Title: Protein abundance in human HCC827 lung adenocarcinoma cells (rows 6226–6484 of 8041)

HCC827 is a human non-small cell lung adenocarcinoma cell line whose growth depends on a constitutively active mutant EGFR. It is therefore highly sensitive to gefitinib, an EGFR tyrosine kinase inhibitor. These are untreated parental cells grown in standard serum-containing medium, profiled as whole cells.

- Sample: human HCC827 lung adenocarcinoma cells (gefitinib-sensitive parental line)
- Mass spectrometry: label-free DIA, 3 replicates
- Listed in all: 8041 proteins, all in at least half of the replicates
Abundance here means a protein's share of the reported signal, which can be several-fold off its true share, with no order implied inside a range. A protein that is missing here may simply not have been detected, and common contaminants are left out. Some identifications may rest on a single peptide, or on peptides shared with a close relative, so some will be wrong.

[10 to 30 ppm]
symbol	accession	name
ACBD7	Q8N6N7	Acyl-CoA-binding domain-containing protein 7
AFTPH	Q6ULP2	Aftiphilin
AGPAT1	Q99943	1-acyl-sn-glycerol-3-phosphate acyltransferase alpha
AIDA	Q96BJ3	Axin interactor, dorsalization-associated protein
ALDOB	P05062	Fructose-bisphosphate aldolase B
ANGEL1	Q9UNK9	Protein angel homolog 1
AP1S2	P56377	AP-1 complex subunit sigma-2
ARHGAP10	A1A4S6	Rho GTPase-activating protein 10
ARL15	Q9NXU5	ADP-ribosylation factor-like protein 15
BET1	O15155	BET1 homolog
BMI1	P35226	Polycomb complex protein BMI-1
BOLA1	Q9Y3E2	BolA-like protein 1
BPNT2	Q9NX62	Golgi-resident adenosine 3',5'-bisphosphate 3'-phosphatase
BSDC1	Q9NW68	BSD domain-containing protein 1
CAP2	P40123	Adenylyl cyclase-associated protein 2
CDK16	Q00536	Cyclin-dependent kinase 16
CDK5RAP2	Q96SN8	CDK5 regulatory subunit-associated protein 2
CEP76	Q8TAP6	Centrosomal protein of 76 kDa
COMMD2	Q86X83	COMM domain-containing protein 2
COMMD5	Q9GZQ3	COMM domain-containing protein 5
COMP	P49747	Cartilage oligomeric matrix protein
CUL7	Q14999	Cullin-7
DNAJB2	P25686	DnaJ homolog subfamily B member 2
DOP1B	Q9Y3R5	Protein DOP1B
EPB41L3	Q9Y2J2	Band 4.1-like protein 3
ERBB2	P04626	Receptor tyrosine-protein kinase erbB-2
EREG	O14944	Proepiregulin
FAM117B	Q6P1L5	Protein FAM117B
FBXL19	Q6PCT2	F-box/LRR-repeat protein 19
FOSL1	P15407	Fos-related antigen 1
GABARAPL1	Q9H0R8	Gamma-aminobutyric acid receptor-associated protein-like 1
GMNN	O75496	Geminin
GOLGA7	Q7Z5G4	Golgin subfamily A member 7
GRAMD1A	Q96CP6	Protein Aster-A
HID1	Q8IV36	Protein HID1
IFITM3	Q01628	Interferon-induced transmembrane protein 3
IRS2	Q9Y4H2	Insulin receptor substrate 2
JAGN1	Q8N5M9	Protein jagunal homolog 1
KCMF1	Q9P0J7	E3 ubiquitin-protein ligase KCMF1
KIN	O60870	DNA/RNA-binding protein KIN17
KLHL4	Q9C0H6	Kelch-like protein 4
KNL1	Q8NG31	Outer kinetochore KNL1 complex subunit KNL1
LYRM4	Q9HD34	LYR motif-containing protein 4
MAGI1	Q96QZ7	Membrane-associated guanylate kinase, WW and PDZ domain-containing protein 1
MAP3K6	O95382	Mitogen-activated protein kinase kinase kinase 6
MED22	Q15528	Mediator of RNA polymerase II transcription subunit 22
MPC2	O95563	Mitochondrial pyruvate carrier 2
MPHOSPH8	Q99549	M-phase phosphoprotein 8
N4BP2	Q86UW6	NEDD4-binding protein 2
NAT1	P18440	Arylamine N-acetyltransferase 1
NAV2	Q8IVL1	Neuron navigator 2
NECAP1	Q8NC96	Adaptin ear-binding coat-associated protein 1
NISCH	Q9Y2I1	Nischarin
NR2C2AP	Q86WQ0	Nuclear receptor 2C2-associated protein
NRBP2	Q9NSY0	Nuclear receptor-binding protein 2
PBX2	P40425	Pre-B-cell leukemia transcription factor 2
PEX10	O60683	Peroxisome biogenesis factor 10
PGGT1B	P53609	Geranylgeranyl transferase type-1 subunit beta
PHF12	Q96QT6	PHD finger protein 12
PIGQ	Q9BRB3	Phosphatidylinositol N-acetylglucosaminyltransferase subunit Q
PPP1R9A	Q9ULJ8	Neurabin-1
PPP6R2	O75170	Serine/threonine-protein phosphatase 6 regulatory subunit 2
PRPF18	Q99633	Pre-mRNA-splicing factor 18
PTTG1	O95997	Securin
RAB29	O14966	Ras-related protein Rab-7L1
RAD54L2	Q9Y4B4	Helicase ARIP4
RBM45	Q8IUH3	RNA-binding protein 45
RGN	Q15493	Regucalcin
RNF121	Q9H920	E3 ubiquitin ligase RNF121
RNF149	Q8NC42	E3 ubiquitin-protein ligase RNF149
SCAI	Q8N9R8	Protein SCAI
SETD1B	Q9UPS6	Histone-lysine N-methyltransferase SETD1B
SLC12A6	Q9UHW9	Solute carrier family 12 member 6
SLC25A44	Q96H78	Solute carrier family 25 member 44
SLC2A3	P11169	Solute carrier family 2, facilitated glucose transporter member 3
SLC38A2	Q96QD8	Sodium-coupled neutral amino acid symporter 2
SLC41A3	Q96GZ6	Solute carrier family 41 member 3
SLC49A4	Q96SL1	Solute carrier family 49 member 4
SLC4A4	Q9Y6R1	Electrogenic sodium bicarbonate cotransporter 1
SMPD1	P17405	Sphingomyelin phosphodiesterase
SPPL2B	Q8TCT7	Signal peptide peptidase-like 2B
STAMBP	O95630	STAM-binding protein
TBC1D30	Q9Y2I9	TBC1 domain family member 30
TMEM147	Q9BVK8	BOS complex subunit TMEM147
TMEM222	Q9H0R3	Transmembrane protein 222
TRIAP1	O43715	TP53-regulated inhibitor of apoptosis 1
TRIM41	Q8WV44	E3 ubiquitin-protein ligase TRIM41
TTC39B	Q5VTQ0	Tetratricopeptide repeat protein 39B
ZNF629	Q9UEG4	Zinc finger protein 629
ZSCAN18	Q8TBC5	Zinc finger and SCAN domain-containing protein 18

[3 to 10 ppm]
symbol	accession	protein name
ABCB6	Q9NP58	ATP-binding cassette sub-family B member 6
ABITRAM	Q9NX38	Protein Abitram
ACTR6	Q9GZN1	Actin-related protein 6
ADAT1	Q9BUB4	tRNA-specific adenosine deaminase 1
ADGRG6	Q86SQ4	Adhesion G-protein coupled receptor G6
ADO	Q96SZ5	2-aminoethanethiol dioxygenase
AGGF1	Q8N302	Angiogenic factor with G patch and FHA domains 1
AGO3	Q9H9G7	Protein argonaute-3
AGTRAP	Q6RW13	Type-1 angiotensin II receptor-associated protein
ALG12	Q9BV10	Dol-P-Man:Man(7)GlcNAc(2)-PP-Dol alpha-1,6-mannosyltransferase
AMPD3	Q01432	AMP deaminase 3
ANKH	Q9HCJ1	Mineralization regulator ANKH
ANKIB1	Q9P2G1	Ankyrin repeat and IBR domain-containing protein 1
AP5M1	Q9H0R1	AP-5 complex subunit mu-1
APBA3	O96018	Amyloid-beta A4 precursor protein-binding family A member 3
APTX	Q7Z2E3	Aprataxin
ARRB2	P32121	Beta-arrestin-2
ATAD5	Q96QE3	ATPase family AAA domain-containing protein 5
B3GALT6	Q96L58	Beta-1,3-galactosyltransferase 6
BANP	Q8N9N5	Protein BANP
BCL2L12	Q9HB09	Bcl-2-like protein 12
BCL2L2	Q92843	Bcl-2-like protein 2
BIN3	Q9NQY0	Bridging integrator 3
BLOC1S1	P78537	Biogenesis of lysosome-related organelles complex 1 subunit 1
BLOC1S3	Q6QNY0	Biogenesis of lysosome-related organelles complex 1 subunit 3
BOLA3	Q53S33	BolA-like protein 3
BRIP1	Q9BX63	Fanconi anemia group J protein
BRPF3	Q9ULD4	Bromodomain and PHD finger-containing protein 3
C15orf39	Q6ZRI6	Uncharacterized protein C15orf39
C4orf33	Q8N1A6	UPF0462 protein C4orf33
C6orf89	Q6UWU4	Bombesin receptor-activated protein C6orf89
C8orf33	Q9H7E9	UPF0488 protein C8orf33
CABLES1	Q8TDN4	CDK5 and ABL1 enzyme substrate 1
CARS2	Q9HA77	Probable cysteine--tRNA ligase, mitochondrial
CDC6	Q99741	Cell division control protein 6 homolog
CDR2	Q01850	Cerebellar degeneration-related protein 2
CEBPD	P49716	CCAAT/enhancer-binding protein delta
CLCN5	P51795	H(+)/Cl(-) exchange transporter 5
CLDN4	O14493	Claudin-4
CLDND1	Q9NY35	Claudin domain-containing protein 1
CLEC3B	P05452	Tetranectin
CNOT2	Q9NZN8	CCR4-NOT transcription complex subunit 2
CNOT7	Q9UIV1	CCR4-NOT transcription complex subunit 7
COX10	Q12887	Protoheme IX farnesyltransferase, mitochondrial
CSRP2	Q16527	Cysteine and glycine-rich protein 2
CTSO	P43234	Cathepsin O
D2HGDH	Q8N465	D-2-hydroxyglutarate dehydrogenase, mitochondrial
DEF6	Q9H4E7	Differentially expressed in FDCP 6 homolog
DENND5A	Q6IQ26	DENN domain-containing protein 5A
DENND5B	Q6ZUT9	DENN domain-containing protein 5B
DHRSX	Q8N5I4	Polyprenol dehydrogenase
DIAPH3	Q9NSV4	Protein diaphanous homolog 3
DPP8	Q6V1X1	Dipeptidyl peptidase 8
DUSP11	O75319	RNA/RNP complex-1-interacting phosphatase
DXO	O77932	Decapping and exoribonuclease protein
ELOVL5	Q9NYP7	Very long chain fatty acid elongase 5
ERLEC1	Q96DZ1	Endoplasmic reticulum lectin 1
F10	P00742	Coagulation factor X
FAM193A	P78312	Protein FAM193A
FAM241B	Q96D05	Protein FAM241B
FAM76B	Q5HYJ3	Protein FAM76B
FBXO30	Q8TB52	F-box only protein 30
FCHO2	Q0JRZ9	F-BAR domain only protein 2
FLRT3	Q9NZU0	Leucine-rich repeat transmembrane protein FLRT3
GALNT11	Q8NCW6	Polypeptide N-acetylgalactosaminyltransferase 11
GCAT	O75600	2-amino-3-ketobutyrate coenzyme A ligase, mitochondrial
GIT2	Q14161	ARF GTPase-activating protein GIT2
GJA1	P17302	Gap junction alpha-1 protein
GPAT4	Q86UL3	Glycerol-3-phosphate acyltransferase 4
GPR108	Q9NPR9	Protein GPR108
GTF2H2	Q13888	General transcription factor IIH subunit 2
HDAC10	Q969S8	Polyamine deacetylase HDAC10
HGD	Q93099	Homogentisate 1,2-dioxygenase
HIKESHI	Q53FT3	Protein Hikeshi
IFRD1	O00458	Interferon-related developmental regulator 1
IRF2BP1	Q8IU81	Interferon regulatory factor 2-binding protein 1
IRF9	Q00978	Interferon regulatory factor 9
KANSL3	Q9P2N6	KAT8 regulatory NSL complex subunit 3
KLHL26	Q53HC5	Kelch-like protein 26
KLRG2	A4D1S0	Killer cell lectin-like receptor subfamily G member 2
LAMB2	P55268	Laminin subunit beta-2
LIN9	Q5TKA1	Protein lin-9 homolog
LSM1	O15116	U6 snRNA-associated Sm-like protein LSm1
LTBR	P36941	Tumor necrosis factor receptor superfamily member 3
MAGEB2	O15479	Melanoma-associated antigen B2
MAPK12	P53778	Mitogen-activated protein kinase 12
MED10	Q9BTT4	Mediator of RNA polymerase II transcription subunit 10
MGAT4B	Q9UQ53	Alpha-1,3-mannosyl-glycoprotein 4-beta-N-acetylglucosaminyltransferase B
MNAT1	P51948	CDK-activating kinase assembly factor MAT1
MNT	Q99583	Max-binding protein MNT
MOSPD2	Q8NHP6	Motile sperm domain-containing protein 2
MRTFA	Q969V6	Myocardin-related transcription factor A
MSL1	Q68DK7	Male-specific lethal 1 homolog
MYORG	Q6NSJ0	Myogenesis-regulating glycosidase
NAGA	P17050	Alpha-N-acetylgalactosaminidase
NAXD	Q8IW45	ATP-dependent (S)-NAD(P)H-hydrate dehydratase
NDUFA1	O15239	NADH dehydrogenase [ubiquinone] 1 alpha subcomplex subunit 1
NDUFA7	O95182	NADH dehydrogenase [ubiquinone] 1 alpha subcomplex subunit 7
NEK1	Q96PY6	Serine/threonine-protein kinase Nek1
NOMO2	Q5JPE7	BOS complex subunit NOMO2
PAPLN	O95428	Papilin
PCNT	O95613	Pericentrin
PGK2	P07205	Phosphoglycerate kinase 2
PHAF1	Q9BSU1	Phagosome assembly factor 1
PHAX	Q9H814	Phosphorylated adapter RNA export protein
PLA2G15	Q8NCC3	Lysosomal phospholipase A and acyltransferase
PLSCR3	Q9NRY6	Phospholipid scramblase 3
PNPLA8	Q9NP80	Calcium-independent phospholipase A2-gamma
POLG2	Q9UHN1	DNA polymerase subunit gamma-2
PRDM10	Q9NQV6	PR domain zinc finger protein 10
PRKAR1B	P31321	cAMP-dependent protein kinase type I-beta regulatory subunit
PTPN14	Q15678	Tyrosine-protein phosphatase non-receptor type 14
QRICH1	Q2TAL8	Transcriptional regulator QRICH1
RAB7B	Q96AH8	Ras-related protein Rab-7b
RAP2C	Q9Y3L5	Ras-related protein Rap-2c
RASSF2	P50749	Ras association domain-containing protein 2
RBM6	P78332	RNA-binding protein 6
RCE1	Q9Y256	CAAX prenyl protease 2
RFK	Q969G6	Riboflavin kinase
RIC1	Q4ADV7	Guanine nucleotide exchange factor subunit RIC1
RIOK3	O14730	Serine/threonine-protein kinase RIO3
RNF5	Q99942	E3 ubiquitin-protein ligase RNF5
RRAGC	Q9HB90	Ras-related GTP-binding protein C
RUFY3	Q7L099	Protein RUFY3
S100A14	Q9HCY8	Protein S100-A14
SAP30BP	Q9UHR5	SAP30-binding protein
SCLT1	Q96NL6	Sodium channel and clathrin linker 1
SEC11C	Q9BY50	Signal peptidase complex catalytic subunit SEC11C
SHROOM3	Q8TF72	Protein Shroom3
SIGIRR	Q6IA17	Single Ig IL-1-related receptor
SIK2	Q9H0K1	Serine/threonine-protein kinase SIK2
SKA2	Q8WVK7	Spindle and kinetochore-associated protein 2
SLC30A5	Q8TAD4	Proton-coupled zinc antiporter SLC30A5
SMCR8	Q8TEV9	Guanine nucleotide exchange protein SMCR8
SMPD2	O60906	Sphingomyelin phosphodiesterase 2
SNRNP48	Q6IEG0	U11/U12 small nuclear ribonucleoprotein 48 kDa protein
SNTA1	Q13424	Alpha-1-syntrophin
SORBS1	Q9BX66	Sorbin and SH3 domain-containing protein 1
SP110	Q9HB58	Sp110 nuclear body protein
STAG1	Q8WVM7	Cohesin subunit SA-1
STAM2	O75886	Signal transducing adapter molecule 2
STIL	Q15468	SCL-interrupting locus protein
SUFU	Q9UMX1	Suppressor of fused homolog
TAF8	Q7Z7C8	Transcription initiation factor TFIID subunit 8
TANGO2	Q6ICL3	Transport and Golgi organization protein 2 homolog
TBP	P20226	TATA-box-binding protein
TMEM101	Q96IK0	Transmembrane protein 101
TMEM201	Q5SNT2	Transmembrane protein 201
TMPRSS11E	Q9UL52	Transmembrane protease serine 11E
TNRC6A	Q8NDV7	Trinucleotide repeat-containing gene 6A protein
TRAF3IP2	O43734	E3 ubiquitin ligase TRAF3IP2
TRMT2B	Q96GJ1	tRNA (uracil-5-)-methyltransferase homolog B
TSPAN15	O95858	Tetraspanin-15
TTC38	Q5R3I4	Tetratricopeptide repeat protein 38
TUBAL3	A6NHL2	Tubulin alpha chain-like 3
UIMC1	Q96RL1	BRCA1-A complex subunit RAP80
ULK3	Q6PHR2	Serine/threonine-protein kinase ULK3
UPP2	O95045	Uridine phosphorylase 2
VPS54	Q9P1Q0	Vacuolar protein sorting-associated protein 54
WASF1	Q92558	Actin-binding protein WASF1
WDR81	Q562E7	WD repeat-containing protein 81
YBX2	Q9Y2T7	Y-box-binding protein 2
YIPF2	Q9BWQ6	Protein YIPF2
ZBTB11	O95625	Zinc finger and BTB domain-containing protein 11
ZDHHC20	Q5W0Z9	Palmitoyltransferase ZDHHC20
ZFYVE19	Q96K21	Abscission/NoCut checkpoint regulator
ZFYVE9	O95405	Zinc finger FYVE domain-containing protein 9
ZNF428	Q96B54	Zinc finger protein 428
ZNHIT2	Q9UHR6	Zinc finger HIT domain-containing protein 2